him-3 (HORMA domain-containing protein) in Caenorhabditis elegans [G5EBG0]

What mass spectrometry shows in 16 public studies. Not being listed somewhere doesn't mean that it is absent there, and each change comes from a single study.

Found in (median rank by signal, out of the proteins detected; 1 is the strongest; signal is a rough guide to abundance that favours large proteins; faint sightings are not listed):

gonad: rank 660 of 2500 (1 study)
whole animal: rank 2000 of 5000 (3 studies, 1500 to 2300)
whole organism: rank 2400 of 4800 (4 studies, 1900 to 2900)
whole body: rank 2500 of 5100 (4 studies, 560 to 3000)
young adult: rank 3000 of 5200 (2 studies, 2600 to 3400)

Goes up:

adult day 10 vs adult day 5, in single whole adult Caenorhabditis elegans worms: 1.9x (n=10)
vhl-1(ok161) mutant vs wild type, in young adult Caenorhabditis elegans worms: 2.2x (n=3)

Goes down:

day 6 vs day 0, wild type, in insoluble protein aggregates from Caenorhabditis elegans: quantified only in wt D0 (n=3)
day 5 vs day 1 of adulthood, wild type, in whole adult C. elegans worms: 2.3x (n=4)
day 15 vs day 1 of adulthood, wild type, in whole adult C. elegans worms: quantified only in WT day 1 (n=4)

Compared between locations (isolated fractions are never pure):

gonad vs intestine, single-worm tissue, in Caenorhabditis elegans: quantified only in gonad, 1 worm (n=6)